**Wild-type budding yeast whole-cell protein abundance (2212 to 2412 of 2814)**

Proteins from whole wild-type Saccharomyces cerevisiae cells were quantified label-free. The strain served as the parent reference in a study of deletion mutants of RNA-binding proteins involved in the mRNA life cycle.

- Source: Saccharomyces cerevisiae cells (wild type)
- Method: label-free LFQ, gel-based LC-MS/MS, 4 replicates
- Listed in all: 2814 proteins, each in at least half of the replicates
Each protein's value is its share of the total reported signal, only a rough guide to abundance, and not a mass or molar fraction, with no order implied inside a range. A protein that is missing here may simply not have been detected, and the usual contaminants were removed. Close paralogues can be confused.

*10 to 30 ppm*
{"Gene": "CYK3", "Protein id": "Q07533", "Name": "Cytokinesis protein 3"}
{"Gene": "ITC1", "Protein id": "P53125", "Name": "Imitation switch two complex protein 1"}
{"Gene": "JIP5", "Protein id": "Q06214", "Name": "WD repeat-containing protein JIP5"}
{"Gene": "LDH1", "Protein id": "P38139", "Name": "Lipid droplet hydrolase 1"}
{"Gene": "PDR12", "Protein id": "Q02785", "Name": "ATP-dependent permease PDR12"}
{"Gene": "SCJ1", "Protein id": "P25303", "Name": "DnaJ-related protein SCJ1"}
{"Gene": "SRB6", "Protein id": "P32570", "Name": "Mediator of RNA polymerase II transcription subunit 22"}
{"Gene": "UBX2", "Protein id": "Q04228", "Name": "UBX domain-containing protein 2"}
{"Gene": "YGL159W", "Protein id": "P53110", "Name": "Uncharacterized protein YGL159W"}

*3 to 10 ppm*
{"Gene": "ADH5", "Protein id": "P38113", "Protein name": "Alcohol dehydrogenase 5"}
{"Gene": "AFG3", "Protein id": "P39925", "Protein name": "Mitochondrial inner membrane m-AAA protease component YTA10"}
{"Gene": "AGP1", "Protein id": "P25376", "Protein name": "General amino acid permease AGP1"}
{"Gene": "AIF1", "Protein id": "P52923", "Protein name": "Apoptosis-inducing factor 1"}
{"Gene": "AIM10", "Protein id": "P39965", "Protein name": "Probable proline--tRNA ligase, mitochondrial"}
{"Gene": "APM3", "Protein id": "P38153", "Protein name": "AP-3 complex subunit mu"}
{"Gene": "APN1", "Protein id": "P22936", "Protein name": "Apurinic-apyrimidinic endonuclease 1"}
{"Gene": "APT2", "Protein id": "P36973", "Protein name": "Adenine phosphoribosyltransferase 2"}
{"Gene": "ATC1", "Protein id": "Q04005", "Protein name": "Protein ATC1/LIC4"}
{"Gene": "ATP12", "Protein id": "P22135", "Protein name": "Protein ATP12, mitochondrial"}
{"Gene": "BET4", "Protein id": "Q00618", "Protein name": "Geranylgeranyl transferase type-2 subunit alpha"}
{"Gene": "BNA7", "Protein id": "Q04066", "Protein name": "Kynurenine formamidase"}
{"Gene": "BNI4", "Protein id": "P53858", "Protein name": "Protein BNI4"}
{"Gene": "BUD14", "Protein id": "P27637", "Protein name": "Bud site selection protein 14"}
{"Gene": "BUD32", "Protein id": "P53323", "Protein name": "EKC/KEOPS complex subunit BUD32"}
{"Gene": "BUL2", "Protein id": "Q03758", "Protein name": "Ubiquitin ligase-binding protein BUL2"}
{"Gene": "BUR2", "Protein id": "Q05949", "Protein name": "Protein BUR2"}
{"Gene": "CCL1", "Protein id": "P37366", "Protein name": "Cyclin CCL1"}
{"Gene": "CDC24", "Protein id": "P11433", "Protein name": "Cell division control protein 24"}
{"Gene": "CDC36", "Protein id": "P06100", "Protein name": "General negative regulator of transcription subunit 2"}
{"Gene": "CDD1", "Protein id": "Q06549", "Protein name": "Cytidine deaminase"}
{"Gene": "CLA4", "Protein id": "P48562", "Protein name": "Serine/threonine-protein kinase CLA4"}
{"Gene": "COX12", "Protein id": "Q01519", "Protein name": "Cytochrome c oxidase subunit 12, mitochondrial"}
{"Gene": "CSC1", "Protein id": "Q06538", "Protein name": "Calcium permeable stress-gated cation channel 1"}
{"Gene": "CTK2", "Protein id": "P46962", "Protein name": "CTD kinase subunit beta"}
{"Gene": "CUS1", "Protein id": "Q02554", "Protein name": "Cold sensitive U2 snRNA suppressor 1"}
{"Gene": "CWC15", "Protein id": "Q03772", "Protein name": "Pre-mRNA-splicing factor CWC15"}
{"Gene": "CYC7", "Protein id": "P00045", "Protein name": "Cytochrome c isoform 2"}
{"Gene": "DAD2", "Protein id": "P36162", "Protein name": "DASH complex subunit DAD2"}
{"Gene": "DCR2", "Protein id": "Q05924", "Protein name": "Phosphatase DCR2"}
{"Gene": "DIP5", "Protein id": "P53388", "Protein name": "Dicarboxylic amino acid permease"}
{"Gene": "DPB2", "Protein id": "P24482", "Protein name": "DNA polymerase epsilon subunit B"}
{"Gene": "DRS2", "Protein id": "P39524", "Protein name": "Phospholipid-transporting ATPase DRS2"}
{"Gene": "DUG3", "Protein id": "P53871", "Protein name": "Probable glutamine amidotransferase DUG3"}
{"Gene": "EDC1", "Protein id": "P53080", "Protein name": "Enhancer of mRNA-decapping protein 1"}
{"Gene": "EFM2", "Protein id": "P38347", "Protein name": "Protein-lysine N-methyltransferase EFM2"}
{"Gene": "ELO1", "Protein id": "P39540", "Protein name": "Fatty acid elongase 1"}
{"Gene": "EMC3", "Protein id": "P36039", "Protein name": "ER membrane protein complex subunit 3"}
{"Gene": "ENB1", "Protein id": "Q08299", "Protein name": "Siderophore iron transporter ENB1"}
{"Gene": "ENT1", "Protein id": "Q12518", "Protein name": "Epsin-1"}
{"Gene": "ENV9", "Protein id": "Q08651", "Protein name": "Probable oxidoreductase ENV9"}
{"Gene": "ERJ5", "Protein id": "P43613", "Protein name": "ER-localized J domain-containing protein 5"}
{"Gene": "ERV1", "Protein id": "P27882", "Protein name": "Mitochondrial FAD-linked sulfhydryl oxidase ERV1"}
{"Gene": "ERV2", "Protein id": "Q12284", "Protein name": "FAD-linked sulfhydryl oxidase ERV2"}
{"Gene": "ESL1", "Protein id": "P40456", "Protein name": "EST/SMG-like protein 1"}
{"Gene": "FAP1", "Protein id": "P53971", "Protein name": "FKBP12-associated protein 1"}
{"Gene": "FAP7", "Protein id": "Q12055", "Protein name": "Adenylate kinase isoenzyme 6 homolog FAP7"}
{"Gene": "FAR8", "Protein id": "Q05040", "Protein name": "Factor arrest protein 8"}
{"Gene": "FKH1", "Protein id": "P40466", "Protein name": "Fork head protein homolog 1"}
{"Gene": "FLC2", "Protein id": "P39719", "Protein name": "Flavin carrier protein 2"}
{"Gene": "FMP10", "Protein id": "P40098", "Protein name": "Uncharacterized mitochondrial membrane protein FMP10"}
{"Gene": "FOL3", "Protein id": "Q12676", "Protein name": "Dihydrofolate synthetase"}
{"Gene": "FSH2", "Protein id": "Q05015", "Protein name": "Family of serine hydrolases 2"}
{"Gene": "GAA1", "Protein id": "P39012", "Protein name": "GPI transamidase component GAA1"}
{"Gene": "GCG1", "Protein id": "P32656", "Protein name": "Glutathione-specific gamma-glutamylcyclotransferase"}
{"Gene": "GCN2", "Protein id": "P15442", "Protein name": "eIF-2-alpha kinase GCN2"}
{"Gene": "GCN5", "Protein id": "Q03330", "Protein name": "Histone acetyltransferase GCN5"}
{"Gene": "GFD1", "Protein id": "Q04839", "Protein name": "mRNA transport factor GFD1"}
{"Gene": "GLE1", "Protein id": "Q12315", "Protein name": "mRNA export factor GLE1"}
{"Gene": "GND2", "Protein id": "P53319", "Protein name": "6-phosphogluconate dehydrogenase, decarboxylating 2"}
{"Gene": "GYL1", "Protein id": "Q04322", "Protein name": "Probable GTPase-activating protein GYL1"}
{"Gene": "GYP5", "Protein id": "Q12344", "Protein name": "GTPase-activating protein GYP5"}
{"Gene": "HCS1", "Protein id": "P34243", "Protein name": "DNA polymerase alpha-associated DNA helicase A"}
{"Gene": "HEH2", "Protein id": "Q03281", "Protein name": "Inner nuclear membrane protein HEH2"}
{"Gene": "HLJ1", "Protein id": "P48353", "Protein name": "Protein HLJ1"}
{"Gene": "HSH155", "Protein id": "P49955", "Protein name": "U2 snRNP component HSH155"}
{"Gene": "HSL7", "Protein id": "P38274", "Protein name": "Protein arginine N-methyltransferase HSL7"}
{"Gene": "HSU1", "Protein id": "Q12198", "Protein name": "Homocysteine/cysteine synthase"}
{"Gene": "IES2", "Protein id": "P40154", "Protein name": "Ino eighty subunit 2"}
{"Gene": "IMG2", "Protein id": "P25642", "Protein name": "Large ribosomal subunit protein mL49"}
{"Gene": "IRC21", "Protein id": "Q04772", "Protein name": "Increased recombination centers protein 21"}
{"Gene": "ISC1", "Protein id": "P40015", "Protein name": "Inositol phosphosphingolipids phospholipase C"}
{"Gene": "KEI1", "Protein id": "Q06346", "Protein name": "Inositol phosphorylceramide synthase regulatory subunit KEI1"}
{"Gene": "KEX2", "Protein id": "P13134", "Protein name": "Kexin"}
{"Gene": "KIN1", "Protein id": "P13185", "Protein name": "Serine/threonine protein kinase KIN1"}
{"Gene": "KIN2", "Protein id": "P13186", "Protein name": "Serine/threonine-protein kinase KIN2"}
{"Gene": "KSP1", "Protein id": "P38691", "Protein name": "Serine/threonine-protein kinase KSP1"}
{"Gene": "KSS1", "Protein id": "P14681", "Protein name": "Mitogen-activated protein kinase KSS1"}
{"Gene": "LAA1", "Protein id": "P39526", "Protein name": "AP-1 accessory protein LAA1"}
{"Gene": "LAG1", "Protein id": "P38703", "Protein name": "Ceramide synthase LAG1"}
{"Gene": "LEM3", "Protein id": "P42838", "Protein name": "Phospholipid-transporting ATPase accessory subunit LEM3"}
{"Gene": "LEO1", "Protein id": "P38439", "Protein name": "RNA polymerase-associated protein LEO1"}
{"Gene": "LSM8", "Protein id": "P47093", "Protein name": "LSM2-LSM8 complex subunit LSM8"}
{"Gene": "LTV1", "Protein id": "P34078", "Protein name": "Protein LTV1"}
{"Gene": "MAD2", "Protein id": "P40958", "Protein name": "Mitotic spindle checkpoint component MAD2"}
{"Gene": "MCD1", "Protein id": "Q12158", "Protein name": "Sister chromatid cohesion protein 1"}
{"Gene": "MCM7", "Protein id": "P38132", "Protein name": "DNA replication licensing factor MCM7"}
{"Gene": "MED8", "Protein id": "P38304", "Protein name": "Mediator of RNA polymerase II transcription subunit 8"}
{"Gene": "MHT1", "Protein id": "Q12525", "Protein name": "Homocysteine S-methyltransferase 1"}
{"Gene": "MIC26", "Protein id": "P50087", "Protein name": "MICOS subunit MIC26"}
{"Gene": "MPA43", "Protein id": "P53583", "Protein name": "Protein MPA43"}
{"Gene": "MPD1", "Protein id": "Q12404", "Protein name": "Protein disulfide-isomerase MPD1"}
{"Gene": "MRPL11", "Protein id": "P36521", "Protein name": "Large ribosomal subunit protein uL10m"}
{"Gene": "MRPL15", "Protein id": "P36523", "Protein name": "Large ribosomal subunit protein mL57"}
{"Gene": "MRPL40", "Protein id": "P36534", "Protein name": "Large ribosomal subunit protein uL24m"}
{"Gene": "MRPL6", "Protein id": "P32904", "Protein name": "Large ribosomal subunit protein uL6m"}
{"Gene": "MRPS28", "Protein id": "P21771", "Protein name": "Small ribosomal subunit protein uS15m"}
{"Gene": "MUD2", "Protein id": "P36084", "Protein name": "Splicing factor MUD2"}
{"Gene": "MYO4", "Protein id": "P32492", "Protein name": "Myosin-4"}
{"Gene": "NCS6", "Protein id": "P53088", "Protein name": "Cytoplasmic tRNA 2-thiolation protein 1"}
{"Gene": "NEO1", "Protein id": "P40527", "Protein name": "Phospholipid-transporting ATPase NEO1"}
{"Gene": "NHP10", "Protein id": "Q03435", "Protein name": "Non-histone protein 10"}
{"Gene": "NMD2", "Protein id": "P38798", "Protein name": "Nonsense-mediated mRNA decay protein 2"}
{"Gene": "NMD4", "Protein id": "Q12129", "Protein name": "Nonsense-mediated decay protein 4"}
{"Gene": "NNF2", "Protein id": "P53253", "Protein name": "Protein NNF2"}
{"Gene": "NRP1", "Protein id": "P32770", "Protein name": "Putative RNA-binding protein involved in heterochromatin assembly"}
{"Gene": "NST1", "Protein id": "P53935", "Protein name": "Stress response protein NST1"}
{"Gene": "NUP120", "Protein id": "P35729", "Protein name": "Nucleoporin NUP120"}
{"Gene": "NVJ1", "Protein id": "P38881", "Protein name": "Nucleus-vacuole junction protein 1"}
{"Gene": "OPI1", "Protein id": "P21957", "Protein name": "Transcriptional repressor OPI1"}
{"Gene": "ORC4", "Protein id": "P54791", "Protein name": "Origin recognition complex subunit 4"}
{"Gene": "OSW7", "Protein id": "P43611", "Protein name": "Outer spore wall protein 7"}
{"Gene": "PAM1", "Protein id": "P37304", "Protein name": "Protein PAM1"}
{"Gene": "PAN2", "Protein id": "P53010", "Protein name": "PAN2-PAN3 deadenylation complex catalytic subunit PAN2"}
{"Gene": "PDE2", "Protein id": "P06776", "Protein name": "3',5'-cyclic-nucleotide phosphodiesterase 2"}
{"Gene": "PDP3", "Protein id": "Q06188", "Protein name": "NuA3 HAT complex component PDP3"}
{"Gene": "PHO4", "Protein id": "P07270", "Protein name": "Phosphate system positive regulatory protein PHO4"}
{"Gene": "PIH1", "Protein id": "P38768", "Protein name": "Protein interacting with Hsp90 1"}
{"Gene": "POL12", "Protein id": "P38121", "Protein name": "DNA polymerase alpha subunit B"}
{"Gene": "PPM1", "Protein id": "Q04081", "Protein name": "Leucine carboxyl methyltransferase 1"}
{"Gene": "PPM2", "Protein id": "Q08282", "Protein name": "tRNA wybutosine-synthesizing protein 4"}
{"Gene": "PRP11", "Protein id": "Q07350", "Protein name": "Pre-mRNA-splicing factor PRP11"}
{"Gene": "PRP21", "Protein id": "P32524", "Protein name": "Pre-mRNA-splicing factor PRP21"}
{"Gene": "PRP40", "Protein id": "P33203", "Protein name": "Pre-mRNA-processing protein PRP40"}
{"Gene": "PRP6", "Protein id": "P19735", "Protein name": "Pre-mRNA-splicing factor 6"}
{"Gene": "RCN2", "Protein id": "Q12044", "Protein name": "Regulator of calcineurin 2"}
{"Gene": "RDS3", "Protein id": "Q06835", "Protein name": "Pre-mRNA-splicing factor RDS3"}
{"Gene": "RGP1", "Protein id": "P16664", "Protein name": "Guanine nucleotide exchange factor subunit RGP1"}
{"Gene": "RNH201", "Protein id": "P53942", "Protein name": "Ribonuclease H2 subunit A"}
{"Gene": "RPB9", "Protein id": "P27999", "Protein name": "DNA-directed RNA polymerase II subunit RPB9"}
{"Gene": "RPH1", "Protein id": "P39956", "Protein name": "DNA damage-responsive transcriptional repressor RPH1"}
{"Gene": "RPL15B", "Protein id": "P54780", "Protein name": "Large ribosomal subunit protein eL15B"}
{"Gene": "RRD2", "Protein id": "Q12461", "Protein name": "Serine/threonine-protein phosphatase 2A activator 2"}
{"Gene": "RRF1", "Protein id": "P38771", "Protein name": "Ribosome-recycling factor, mitochondrial"}
{"Gene": "RRT2", "Protein id": "P38332", "Protein name": "Diphthine methyltransferase"}
{"Gene": "RSC1", "Protein id": "P53236", "Protein name": "Chromatin structure-remodeling complex subunit RSC1"}
{"Gene": "RSE1", "Protein id": "Q04693", "Protein name": "Pre-mRNA-splicing factor RSE1"}
{"Gene": "RSM18", "Protein id": "P40033", "Protein name": "Small ribosomal subunit protein bS18m"}
{"Gene": "RSM25", "Protein id": "P40496", "Protein name": "Small ribosomal subunit protein mS23"}
{"Gene": "RTC3", "Protein id": "P38804", "Protein name": "Restriction of telomere capping protein 3"}
{"Gene": "RTT102", "Protein id": "P53330", "Protein name": "Regulator of Ty1 transposition protein 102"}
{"Gene": "SAM3", "Protein id": "Q08986", "Protein name": "S-adenosylmethionine permease SAM3"}
{"Gene": "SDH3", "Protein id": "P33421", "Protein name": "Succinate dehydrogenase [ubiquinone] cytochrome b subunit, mitochondrial"}
{"Gene": "SEC1", "Protein id": "P30619", "Protein name": "Protein transport protein SEC1"}
{"Gene": "SEC15", "Protein id": "P22224", "Protein name": "Exocyst complex component SEC15"}
{"Gene": "SEC22", "Protein id": "P22214", "Protein name": "Protein transport protein SEC22"}
{"Gene": "SGM1", "Protein id": "P47166", "Protein name": "Protein SGM1"}
{"Gene": "SGT1", "Protein id": "Q08446", "Protein name": "Protein SGT1"}
{"Gene": "SIW14", "Protein id": "P53965", "Protein name": "Inositol diphosphatase SIW14"}
{"Gene": "SKN7", "Protein id": "P38889", "Protein name": "Transcription factor SKN7"}
{"Gene": "SMD3", "Protein id": "P43321", "Protein name": "Small nuclear ribonucleoprotein Sm D3"}
{"Gene": "SNF5", "Protein id": "P18480", "Protein name": "SWI/SNF chromatin-remodeling complex subunit SNF5"}
{"Gene": "SPB4", "Protein id": "P25808", "Protein name": "ATP-dependent rRNA helicase SPB4"}
{"Gene": "SPC19", "Protein id": "Q03954", "Protein name": "DASH complex subunit SPC19"}
{"Gene": "SPC97", "Protein id": "P38863", "Protein name": "Spindle pole body component SPC97"}
{"Gene": "SPT4", "Protein id": "P32914", "Protein name": "Transcription elongation factor SPT4"}
{"Gene": "SPT8", "Protein id": "P38915", "Protein name": "SAGA complex subunit SPT8"}
{"Gene": "SRO7", "Protein id": "Q12038", "Protein name": "Lethal(2) giant larvae protein homolog SRO7"}
{"Gene": "SRP102", "Protein id": "P36057", "Protein name": "Signal recognition particle receptor subunit beta"}
{"Gene": "STE12", "Protein id": "P13574", "Protein name": "Protein STE12"}
{"Gene": "STT4", "Protein id": "P37297", "Protein name": "Phosphatidylinositol 4-kinase STT4"}
{"Gene": "STV1", "Protein id": "P37296", "Protein name": "V-type proton ATPase subunit a, Golgi isoform"}
{"Gene": "SWI4", "Protein id": "P25302", "Protein name": "Regulatory protein SWI4"}
{"Gene": "SYG1", "Protein id": "P40528", "Protein name": "Protein SYG1"}
{"Gene": "TAF1", "Protein id": "P46677", "Protein name": "Transcription initiation factor TFIID subunit 1"}
{"Gene": "TDA1", "Protein id": "Q03533", "Protein name": "Serine/threonine-protein kinase TDA1"}
{"Gene": "TFB6", "Protein id": "Q08816", "Protein name": "General transcription and DNA repair factor IIH subunit TFB6"}
{"Gene": "TFC3", "Protein id": "P34111", "Protein name": "Transcription factor tau 138 kDa subunit"}
{"Gene": "TGL3", "Protein id": "P40308", "Protein name": "Triacylglycerol lipase 3"}
{"Gene": "THI7", "Protein id": "Q05998", "Protein name": "Thiamine transporter"}
{"Gene": "TIP41", "Protein id": "Q12199", "Protein name": "Type 2A phosphatase activator TIP41"}
{"Gene": "TMT1", "Protein id": "P32643", "Protein name": "Trans-aconitate 3-methyltransferase"}
{"Gene": "TOA2", "Protein id": "P32774", "Protein name": "Transcription initiation factor IIA subunit 2"}
{"Gene": "TRM13", "Protein id": "Q12383", "Protein name": "tRNA:m(4)X modification enzyme TRM13"}
{"Gene": "URK1", "Protein id": "P27515", "Protein name": "Uridine kinase"}
{"Gene": "UTP23", "Protein id": "Q12339", "Protein name": "rRNA-processing protein UTP23"}
{"Gene": "VAC14", "Protein id": "Q06708", "Protein name": "Vacuole morphology and inheritance protein 14"}
{"Gene": "VID22", "Protein id": "Q05934", "Protein name": "Vacuolar import and degradation protein 22"}
{"Gene": "VPS9", "Protein id": "P54787", "Protein name": "Vacuolar protein sorting-associated protein 9"}
{"Gene": "VSB1", "Protein id": "P53273", "Protein name": "Vacuolar basic amino acid transporter VSB1"}
{"Gene": "WTM2", "Protein id": "Q12206", "Protein name": "Transcriptional modulator WTM2"}
{"Gene": "YBP1", "Protein id": "P38315", "Protein name": "YAP1-binding protein 1"}
{"Gene": "YCR051W", "Protein id": "P25631", "Protein name": "Ankyrin repeat-containing protein YCR051W"}
{"Gene": "YDR391C", "Protein id": "Q04170", "Protein name": "Uncharacterized protein YDR391C"}
{"Gene": "YGL082W", "Protein id": "P53155", "Protein name": "Uncharacterized protein YGL082W"}
{"Gene": "YIH1", "Protein id": "P25637", "Protein name": "Protein IMPACT homolog"}
{"Gene": "YLL032C", "Protein id": "Q07834", "Protein name": "KH domain-containing protein YLL032C"}
{"Gene": "YMC2", "Protein id": "P38087", "Protein name": "Carrier protein YMC2, mitochondrial"}
{"Gene": "YML119W", "Protein id": "Q03208", "Protein name": "Uncharacterized protein YML119W"}
{"Gene": "YMR130W", "Protein id": "Q04223", "Protein name": "Uncharacterized protein YMR130W"}
{"Gene": "YNR034W-A", "Protein id": "Q3E841", "Protein name": "Uncharacterized protein YNR034W-A"}
{"Gene": "YSH1", "Protein id": "Q06224", "Protein name": "Endoribonuclease YSH1"}